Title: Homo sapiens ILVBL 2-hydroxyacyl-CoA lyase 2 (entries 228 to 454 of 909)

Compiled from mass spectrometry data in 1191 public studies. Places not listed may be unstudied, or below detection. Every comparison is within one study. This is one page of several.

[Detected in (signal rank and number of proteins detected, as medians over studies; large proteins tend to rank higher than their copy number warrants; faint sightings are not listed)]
  DKFZ-BT66 cells	rank 1600 of 5700 (1 study)
  SNU-423 cells	rank 1700 of 6600 (1 study)
  PSN1 cells	rank 2000 of 8900 (1 study)
  transplanted colon organoids	rank 1500 of 4700 (1 study)
  prostate cancer cells	rank 2000 of 8400 (2 studies, 1600 to 2300)
  HEK293 Flp-In cells	rank 2000 of 8400 (1 study)
  patient-derived tumoroids	rank 1800 of 6600 (1 study)
  HPAC cells	rank 1700 of 6100 (1 study)
  mature monocyte-derived dendritic cells	rank 1300 of 3800 (1 study)
  amniotic fluid cells	rank 1100 of 2700 (1 study)
  OVSAHO cells	rank 1500 of 5000 (1 study)
  entorhinal cortex	rank 1500 of 4800 (1 study)
  ReN-derived astrocytes	rank 1100 of 2300 (1 study)
  H1299 cells	rank 1900 of 7300 (3 studies, 1700 to 2000)
  colon mucosa	rank 1400 of 3700 (4 studies, 950 to 1800)
  peripheral blood leukemia cells	rank 1700 of 5600 (3 studies, 1400 to 2200)
  OMM2.5 cells	rank 1300 of 3400 (1 study)
  3D bone model	rank 1300 of 3300 (1 study)
  embryonic stem cells	rank 1900 of 7100 (6 studies, 1700 to 2500)
  N/TERT-1 keratinocytes	rank 1900 of 6900 (1 study)
  iPSC-derived neural cells	rank 2000 of 8300 (1 study)
  HFFF-TERT fibroblasts	rank 1900 of 6900 (2 studies, 1800 to 1900)
  hTERT-BJ-5ta fibroblasts	rank 1100 of 2300 (1 study)
  MCF7 and T47D cells	rank 1900 of 7400 (1 study)
  colon organoids	rank 1700 of 5400 (2 studies, 1200 to 2200)
  teratoma	rank 1300 of 3400 (1 study)
  SK-HEP-1 cells	rank 1400 of 3600 (1 study)
  SU.86.86 cells	rank 2000 of 7900 (1 study)
  visceral adipose tissue	rank 1100 of 2400 (2 studies, 910 to 1300)
  mesangial cells	rank 1900 of 6800 (1 study)
  mature monocyte-derived dendritic cells (Homo sapiens with human herpesvirus 2)	rank 1400 of 3800 (1 study)
  astrocytes	rank 1600 of 4800 (2 studies, 1200 to 2000)
  Huh7 cells (Homo sapiens with Dengue virus)	rank 970 of 1800 (1 study)
  THP-1 cells (Homo sapiens with Semliki Forest virus)	rank 1600 of 4900 (1 study)
  CD4+ CAR-T cells	rank 1600 of 5100 (1 study)
  293T cells (Homo sapiens with Severe acute respiratory syndrome coronavirus 2)	rank 2000 of 7600 (1 study)
  MCF-7 cells	rank 1600 of 4600 (26 studies, middle half 1200 to 1800)
  HPAF-II cells	rank 1600 of 4900 (1 study)
  frontal cortex	rank 1500 of 4100 (3 studies, 1300 to 3700)
  SUM159PT cells	rank 1700 of 5600 (5 studies, 930 to 2700)
  occipital cortex	rank 1400 of 3800 (1 study)
  parietal cortex	rank 1400 of 3700 (1 study)
  N/TERT keratinocytes	rank 1600 of 4700 (1 study)
  neural stem cells	rank 2100 of 8400 (2 studies, 2000 to 2200)
  mature monocyte-derived dendritic cells (Homo sapiens with human herpesvirus 1)	rank 1400 of 3800 (1 study)
  HFFF-TERT fibroblasts (Homo sapiens with Vaccinia virus)	rank 1900 of 6900 (2 studies, 1900 to 2000)
  OV81.2 cells	rank 2000 of 7200 (1 study)
  induced pluripotent stem cells	rank 2000 of 7500 (16 studies, middle half 1600 to 2300)
  T24 cells	rank 1800 of 5700 (3 studies, 1400 to 2100)
  endothelial colony forming cells	rank 2100 of 8300 (1 study)
  platelets	rank 1400 of 3800 (2 studies, 810 to 2000)
  urothelial cells (Homo sapiens with BK polyomavirus)	rank 2000 of 7500 (1 study)
  brown adipocytes	rank 1300 of 3100 (1 study)
  iPSC-derived cardiac cells	rank 1900 of 6800 (1 study)
  LNCaP cells	rank 1600 of 5000 (8 studies, middle half 1300 to 1800)
  head and neck squamous cell carcinoma tumor	rank 2200 of 9200 (1 study)
  TEX cells	rank 1900 of 6800 (1 study)
  SNU-387 cells	rank 1900 of 6300 (2 studies, 760 to 3000)
  breast	rank 1800 of 5900 (3 studies, 1400 to 2900)
  Caco-2 cells	rank 1600 of 4900 (6 studies, 830 to 2500)
  293T cells	rank 1700 of 5400 (2 studies, 1500 to 1900)
  pelvis	rank 1700 of 5400 (1 study)
  SK-MEL-2 cells	rank 1900 of 6600 (1 study)
  skin fibroblasts	rank 1500 of 4300 (8 studies, middle half 1300 to 1800)
  EOL-1 cells	rank 1800 of 5900 (1 study)
  sonicate fluid	rank 1200 of 2700 (1 study)
  urothelial tumoroids	rank 1500 of 3800 (1 study)
  heart	rank 1500 of 4200 (3 studies, 1100 to 1600)
  HAP1 cells	rank 2000 of 7100 (10 studies, middle half 1400 to 2600)
  A-498 cells	rank 1700 of 5300 (2 studies, 1500 to 2000)
  Ewing sarcoma xenograft tumors (Homo sapiens with Mus musculus)	rank 1800 of 5600 (1 study)
  dermal fibroblasts	rank 1700 of 5000 (9 studies, middle half 1300 to 2000)
  aortic smooth muscle cells	rank 1700 of 5300 (1 study)
  urothelial cells	rank 2100 of 7500 (1 study)
  renal proximal tubular epithelial cells (Homo sapiens with BK polyomavirus)	rank 2100 of 7500 (1 study)
  Panc 10.05 cells	rank 1800 of 5500 (1 study)
  cytotrophoblast progenitor cells	rank 1300 of 2900 (1 study)
  bronchial epithelial cells	rank 1600 of 4600 (2 studies, 1600 to 1700)
  renal proximal tubular epithelial cells	rank 2100 of 7500 (1 study)
  umbilical vein endothelial cells	rank 1800 of 5600 (4 studies, 1600 to 2600)
  bronchial epithelial cells (Homo sapiens with Severe acute respiratory syndrome-related coronavirus)	rank 1800 of 5400 (1 study)
  melanoma	rank 2100 of 7300 (3 studies, 1400 to 3000)
  OE33 cells	rank 1600 of 4600 (2 studies, 1500 to 1800)
  MDA-MB-435 cells	rank 1100 of 2000 (1 study)
  BT40 cells	rank 1600 of 4600 (1 study)
  temporal lobe	rank 1500 of 3800 (1 study)
  foreskin fibroblasts	rank 1300 of 3000 (3 studies, 1200 to 2100)
  monocyte-derived mature dendritic cells	rank 1500 of 3900 (1 study)
  SU-DIPGXIII cells	rank 1200 of 2600 (1 study)
  iPSC-derived myoblasts	rank 1800 of 5700 (1 study)
  UM-UC-3 cells	rank 1600 of 4100 (2 studies, 460 to 2700)
  muscle-tendon tissue	rank 1300 of 3000 (1 study)
  Kasumi-1 cells	rank 1700 of 5200 (2 studies, 1200 to 2200)
  colorectal cancer organoids	rank 1900 of 6200 (3 studies, 1700 to 2000)
  epithelial cells	rank 1300 of 2900 (1 study)
  U1 cells (Homo sapiens with Human immunodeficiency virus 1)	rank 2000 of 6400 (1 study)
  cholangiocytes	rank 2100 of 7500 (1 study)
  Caco-2 cells (Homo sapiens with Severe acute respiratory syndrome coronavirus 2)	rank 1700 of 5100 (4 studies, 1500 to 1900)
  epidermal keratinocytes	rank 1400 of 3400 (2 studies, 1200 to 1700)
  Huh7 xenograft tumor (Homo sapiens with Mus musculus)	rank 1600 of 4400 (1 study)
  Patu-T cells	rank 1300 of 2800 (1 study)
  urothelial tumor cells	rank 1500 of 3700 (1 study)
  bronchial epithelial cells (Homo sapiens with Severe acute respiratory syndrome coronavirus 2)	rank 1800 of 5400 (1 study)
  A549-hACE2 cells (Homo sapiens with Severe acute respiratory syndrome coronavirus 2)	rank 2000 of 6700 (1 study)
  A549 cells (Homo sapiens with Influenza B virus)	rank 1800 of 5300 (1 study)
  BJ fibroblasts	rank 1200 of 2500 (1 study)
  U251 cells	rank 1700 of 4500 (2 studies, 1500 to 1800)
  U2OS cells	rank 1700 of 4800 (20 studies, middle half 1400 to 2100)
  iPS cells	rank 1500 of 3800 (4 studies, 1400 to 2300)
  TT cells	rank 2200 of 8100 (1 study)
  pancreatic stellate cells	rank 1600 of 4200 (1 study)
  skin tumor	rank 2000 of 6500 (1 study)
  T47D cells	rank 1500 of 3800 (7 studies, 1100 to 1900)
  A549-hACE2 cells	rank 2000 of 6700 (1 study)
  HUVEC-CS cells	rank 1900 of 5900 (1 study)
  DU145 cells	rank 2000 of 6200 (2 studies, 1400 to 2600)
  HFF-1 cells	rank 1700 of 4700 (4 studies, 1300 to 2100)
  Flp-In 293 cells	rank 2200 of 7700 (1 study)
  CD34+ bone marrow cells	rank 1600 of 4100 (1 study)
  MKN cells	rank 1200 of 2200 (1 study)
  metastatic pancreatic ductal adenocarcinoma tumor	rank 2100 of 7000 (1 study)
  NCI-H1975 cells	rank 1900 of 5500 (2 studies, 1700 to 2000)
  Huh7 cells (Homo sapiens with SARS coronavirus)	rank 2000 of 6500 (1 study)
  macrophages	rank 1500 of 3600 (2 studies, 1400 to 1600)
  AML blasts	rank 1900 of 5800 (2 studies, 1600 to 2200)
  ME-1 cells	rank 1900 of 5800 (1 study)
  pancreatic tumor	rank 2300 of 8200 (2 studies, 2200 to 2400)
  SH-SY5Y cells	rank 2200 of 7500 (13 studies, middle half 2000 to 2600)
  skeletal muscle fibers	rank 1100 of 1800 (3 studies, 640 to 1200)
  giant cell tumor of bone cells	rank 2100 of 7000 (1 study)
  prostate tumor xenograft	rank 980 of 1500 (1 study)
  sperm	rank 1800 of 5000 (5 studies, 1400 to 2000)
  Flp-In T-REx 293 cells	rank 2300 of 8300 (1 study)
  MV4-11 cells	rank 2000 of 6300 (6 studies, 1600 to 3100)
  GSC456 glioblastoma stem cells	rank 2100 of 7000 (1 study)
  NBL-S cells	rank 1600 of 3900 (1 study)
  PNT1A cells	rank 1900 of 5300 (1 study)
  LUHMES cells	rank 1700 of 4700 (2 studies, 1700 to 1800)
  CuFi-5 cells	rank 1500 of 3700 (1 study)
  A375R cells	rank 1900 of 5600 (1 study)
  A431 cells	rank 2300 of 7900 (3 studies, 2200 to 2600)
  Calu-3 cells	rank 2200 of 7400 (2 studies, 1800 to 2600)
  NCH82 cells	rank 1300 of 2600 (1 study)
  H441 cells	rank 2200 of 7600 (3 studies, 1500 to 3500)
  mammary xenograft tumor (Homo sapiens with Mus musculus)	rank 2300 of 8100 (1 study)
  SNU-C5 cells (Homo sapiens with Escherichia coli)	rank 2400 of 9100 (1 study)
  NUGC cells	rank 1200 of 2200 (1 study)
  BT-549 cells	rank 2200 of 7200 (2 studies, 2100 to 2300)
  cerebral cortex	rank 1900 of 5500 (4 studies, 890 to 2100)
  MO3.13 cells	rank 1100 of 1800 (4 studies, 710 to 1400)
  Mono-Mac-6 cells	rank 2000 of 6000 (1 study)
  pancreatic neuroendocrine neoplasm	rank 2200 of 7000 (1 study)
  A375 cells	rank 2000 of 6000 (13 studies, middle half 1500 to 2600)
  cerebral organoids	rank 2000 of 6100 (6 studies, 1700 to 3100)
  UMRC-2 cells	rank 1300 of 2400 (1 study)
  HL-60 cells	rank 1900 of 5500 (4 studies, 1100 to 2600)
  urine	rank 1200 of 2300 (1 study)
  A549 cells (Homo sapiens with Simian adenovirus Y25 with Severe acute respiratory syndrome coronavirus 2)	rank 2100 of 6400 (1 study)
  PLB-985 cells	rank 2000 of 5900 (1 study)
  Calu-3 cells (Homo sapiens with Severe acute respiratory syndrome coronavirus 2)	rank 2200 of 7400 (4 studies, 1100 to 2600)
  VL-17A cells	rank 2000 of 6100 (1 study)
  A549 cells (Homo sapiens with Influenza A virus)	rank 2200 of 7100 (4 studies, 1500 to 3400)
  Tig120 fibroblasts	rank 1500 of 3500 (1 study)
  brain microvascular endothelial cells	rank 1800 of 4900 (5 studies, 1500 to 2500)
  pancreatic ductal adenocarcinoma xenograft (Homo sapiens with Mus musculus)	rank 1400 of 2800 (1 study)
  CD34+ hematopoietic stem/progenitor cells	rank 2200 of 7000 (1 study)
  SK-MEL-147 cells	rank 2300 of 8000 (1 study)
  SCC13 cells	rank 1700 of 4400 (1 study)
  ML-2 cells	rank 2000 of 5800 (1 study)
  HCC1937 cells	rank 1700 of 4100 (1 study)
  colon	rank 1700 of 4400 (5 studies, 1200 to 2000)
  Huh7 cells (Homo sapiens with Zika virus)	rank 1100 of 1800 (1 study)
  SCaBER cells	rank 1900 of 5400 (1 study)
  monocyte-derived mature dendritic cells (Homo sapiens with Human alphaherpesvirus 1)	rank 1600 of 3900 (1 study)
  kidney organoids	rank 1600 of 3800 (2 studies, 1100 to 2200)
  differentiated neurons	rank 1500 of 3200 (1 study)
  HEK293 cells	rank 2100 of 6500 (40 studies, middle half 1700 to 2400)
  HPNE cells	rank 1900 of 4900 (1 study)
  terminal ileum	rank 1000 of 1500 (1 study)
  cancer cell lines	rank 2200 of 6900 (2 studies, 1600 to 2800)
  dentate gyrus	rank 1800 of 4900 (1 study)
  monocyte-derived mature dendritic cells (Homo sapiens with Human alphaherpesvirus 2)	rank 1600 of 3900 (1 study)
  NCI-H2030 cells	rank 2000 of 5600 (2 studies, 1700 to 2300)
  blood platelets	rank 1600 of 3700 (2 studies, 1300 to 1900)
  osteosarcoma cells	rank 2200 of 7100 (1 study)
  lung	rank 1800 of 4700 (7 studies, 1400 to 3100)
  LS174T cells	rank 1800 of 4700 (2 studies, 1500 to 2200)
  A549 cells	rank 2200 of 6500 (24 studies, middle half 1600 to 3100)
  tear fluid	rank 1500 of 3200 (2 studies, 1400 to 1600)
  BJ-5ta cells	rank 2200 of 6400 (1 study)
  NALM-6 cells	rank 2400 of 8100 (1 study)
  T-REx-293 cells	rank 2300 of 7100 (2 studies, 1400 to 3100)
  cancer-associated fibroblasts	rank 2200 of 6700 (2 studies, 2000 to 2500)
  HCT116 cells	rank 2000 of 5700 (28 studies, middle half 1700 to 2300)
  MEL202 R625G-DEG cells	rank 2400 of 7900 (1 study)
  BE(2)-C cells	rank 2000 of 5400 (2 studies, 1600 to 2400)
  MM.1S cells	rank 2000 of 5600 (8 studies, middle half 1700 to 2500)
  pleura	rank 2000 of 5500 (1 study)
  NCI-H1650 cells	rank 1600 of 3300 (1 study)
  brain organoids (Homo sapiens with Oropouche virus)	rank 2000 of 5200 (1 study)
  brain	rank 1900 of 4900 (4 studies, 1300 to 2500)
  prefrontal cortex	rank 2500 of 8500 (1 study)
  pancreatic β-like cell spheroids	rank 1300 of 2400 (1 study)
  embryoid bodies	rank 2300 of 7200 (1 study)
  SNU-C5 cells	rank 2400 of 8000 (1 study)
  glioblastoma cells	rank 1900 of 5000 (6 studies, 1300 to 2400)
  KCNR cells	rank 2600 of 8700 (1 study)
  MIA PaCa-2 cells	rank 2100 of 6100 (9 studies, middle half 2000 to 2500)
  blood neutrophils	rank 1800 of 4200 (4 studies, 730 to 2400)
  SK-N-BE(2)-C cells	rank 1900 of 4700 (1 study)
  RKO cells	rank 2100 of 5900 (7 studies, 1700 to 3800)
  1BR3-hTERT cells	rank 2400 of 7400 (1 study)
  medulloblastoma tumor	rank 2500 of 8300 (1 study)
  glioblastoma stem cells	rank 1500 of 2900 (2 studies, 990 to 2000)
  colorectal tumor	rank 1800 of 4000 (5 studies, 1500 to 3700)
  22Rv1 cells	rank 2100 of 5600 (6 studies, 1000 to 2800)
  induced neurons	rank 2100 of 5900 (5 studies, 1600 to 2500)
  pancreatic islets	rank 1900 of 4700 (3 studies, 1300 to 2300)
  HT-1080 cells	rank 2300 of 6600 (4 studies, 2000 to 2600)
  MOLM-13 cells	rank 1900 of 4800 (4 studies, 1500 to 2100)
  HCCLM3 cells	rank 2100 of 5800 (1 study)
  451Lu cells	rank 1800 of 4000 (1 study)
  MCF10A cells	rank 2100 of 5600 (9 studies, middle half 1300 to 2700)
  MM6 cells	rank 2100 of 5900 (1 study)
  BLM cells	rank 2500 of 7700 (1 study)
  thyroid	rank 1300 of 2100 (2 studies, 1100 to 1400)
  brainstem organoids	rank 1500 of 3000 (1 study)